# Escherichia coli iadA, Isoaspartyl dipeptidase

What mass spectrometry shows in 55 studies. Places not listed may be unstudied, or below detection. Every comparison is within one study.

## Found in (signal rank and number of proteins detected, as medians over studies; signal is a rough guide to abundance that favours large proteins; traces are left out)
• cultured cells (Escherichia coli with Escherichia phage hildybeyeler); rank 460 of 2400 (1 study)
• cultured cells (Escherichia coli with Escherichia virus T7); rank 790 of 2700 (1 study)
• cultured cells (Escherichia coli with Eggerthella lenta); rank 650 of 1300 (1 study)
• cultured cells; rank 780 of 1900 (48 studies, middle half 510 to 920)
• adhered cells; rank 670 of 1000 (1 study)
• cultured cells (Escherichia coli with Piromyces finnis); rank 880 of 1600 (1 study)
• biofilm; rank 1100 of 2100 (2 studies, 850 to 1400)

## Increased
• periplasmic hGH production (DsbA signal peptide) vs empty vector — Escherichia coli W3110 Δrha cells carrying a rhamnose-inducible expression vector, grown in LB — 1.8-fold (n=3)
• aerobic vs anaerobic growth, wild type — Escherichia coli K-12 MG1655 cells grown in MOPS glucose minimal medium — 3.3-fold (n=3)
• early stationary phase vs exponential phase — Escherichia coli K-12 DH5α cells grown in M9LB medium — 5.5-fold (n=3)
• early stationary phase vs exponential phase — OOPS interphase (protein-RNA adducts) from UV-cross-linked Escherichia coli K-12 DH5α cells grown in M9LB medium — 2.7-fold (n=3)
• tusA deletion vs wild type — Escherichia coli BW25113 cells grown anaerobically in LB with nitrate — 1.8-fold (n=3)
• mnmA deletion vs wild type — Escherichia coli BW25113 cells grown anaerobically in LB with nitrate — 1.9-fold (n=3)
• glucose plus casamino acids vs glucose only, wild type — Escherichia coli BW25113 cells grown in M9 minimal medium — 1.6-fold (n=3)
• glucose plus casamino acids vs glucose only, argR deletion — Escherichia coli BW25113 cells grown in M9 minimal medium — 2-fold (n=3)
• 0.05 mM IPTG vs no IPTG, phaB plasmid — engineered E. coli strain MX203 cultures — 2.4-fold (n=3)
• 0.5 mM IPTG vs no IPTG, phaB plasmid — engineered E. coli strain MX203 cultures — 1.9-fold (n=3)
• EPEC-1 TirAA infection (2 h) vs uninfected — human SNU-C5 colorectal cancer cells — 17-fold (n=2)

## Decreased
• nitroxoline-resistant mutant M10 vs wild type — Escherichia coli ATCC 25922 grown to early stationary phase in Mueller-Hinton broth — 1.9-fold (n=4)
• 2,2'-dipyridyl (iron chelation) vs no chelator, in tusA deletion — Escherichia coli BW25113 cells grown anaerobically in LB with nitrate — 1.7-fold (n=3)
• Resc4 expression vs natural metC expression — soluble fraction of E. coli delta metC cells grown in minimal medium to stationary phase — 1.5-fold (n=3)